== Asp-Ile ==

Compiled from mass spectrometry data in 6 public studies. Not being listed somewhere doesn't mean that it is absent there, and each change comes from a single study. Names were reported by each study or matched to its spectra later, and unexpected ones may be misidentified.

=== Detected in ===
blood serum (Homo sapiens)	2 studies
urine (Homo sapiens)	2 studies
A549 cells (Homo sapiens)	1 study
A549 cells (Homo sapiens with Rickettsia parkeri)	1 study
cecal contents (Mus musculus)	1 study
cecal contents (Mus musculus with Eggerthella lenta)	1 study
large intestine contents (Mus musculus)	1 study
large intestine contents (Mus musculus with Eggerthella lenta)	1 study
small intestine contents (Mus musculus)	1 study
small intestine contents (Mus musculus with Eggerthella lenta)	1 study
small intestine lumen (microbial community with Homo sapiens)	1 study
stool (microbial community with Homo sapiens)	1 study

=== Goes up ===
serum of male student race walkers | immediately after race walking vs before exercise | 1.6× (n=19)